## Bordetella pertussis BP3131 (Oxygenase)

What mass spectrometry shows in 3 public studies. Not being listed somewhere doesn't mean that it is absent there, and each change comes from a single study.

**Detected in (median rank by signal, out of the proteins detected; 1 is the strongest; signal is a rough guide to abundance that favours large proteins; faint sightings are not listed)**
cultured cells | #660 of 1700 (2 studies, 420 to 900)

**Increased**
hfq deletion vs wild type, both in iron-replete medium [Bordetella pertussis Tohama I cultured in Steiner-Scholte medium]: 4.5× (n=4)
hfq deletion vs wild type, both in iron-depleted medium [Bordetella pertussis Tohama I cultured in Steiner-Scholte medium]: 25× (n=4)

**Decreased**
iron-depleted vs iron-replete medium, wild type [Bordetella pertussis Tohama I cultured in Steiner-Scholte medium]: 42× (n=4)
iron-depleted vs iron-replete medium, hfq mutant [Bordetella pertussis Tohama I cultured in Steiner-Scholte medium]: 7.3× (n=4)
18 h 45 min vs 12 h of batch culture [Bordetella pertussis Tohama I cells from batch bioreactor cultures in chemically defined Stainer-Scholte-derived medium]: 1.8× (n=3)